Glycosyltransferase 25 family member (CG31915), Drosophila melanogaster [Q8IPK4]

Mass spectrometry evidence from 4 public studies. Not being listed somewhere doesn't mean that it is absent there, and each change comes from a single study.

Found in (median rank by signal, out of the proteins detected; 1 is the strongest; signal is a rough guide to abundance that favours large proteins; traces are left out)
- prepupa	#3200 of 6900 (1 study)
- larva	#3300 of 5100 (2 studies, 3200 to 3400)

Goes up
- Drosophila melanogaster prepupae | Lsp2 knockdown vs control | 2.2x (n=6)

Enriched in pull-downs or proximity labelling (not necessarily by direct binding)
- NeutrAvidin pull-downs of biotinylated proteins from fat body of Drosophila melanogaster larvae 6 h after wing imaginal disc ablation | Golgi Mgat2-TurboID vs cytosolic V5-TurboID labeling | 100x (n=3)
- NeutrAvidin pull-downs of biotinylated proteins from fat body of Drosophila melanogaster larvae 6 h after wing imaginal disc ablation | ER BirA*G3-ER vs cytosolic V5-TurboID labeling | 190x (n=3)
- NeutrAvidin pull-downs of biotinylated proteins from fat body of Drosophila melanogaster larvae 6 h after wing imaginal disc ablation | Golgi Mgat2-TurboID vs lacZ without TurboID | quantified only in Golgi Mgat2-TurboID (n=3)
- NeutrAvidin pull-downs of biotinylated proteins from fat body of Drosophila melanogaster larvae 0 h after wing imaginal disc ablation | Golgi Mgat2-TurboID vs cytosolic V5-TurboID labeling | 130x (n=3); this study has 3 more such comparisons
- anti-GFP pull-downs from Drosophila S2 cells vs anti-GFP pull-downs from Drosophila S2 cells expressing GFP | detour:GFP pull-down vs GFP alone | quantified only in detour:GFP (n=3)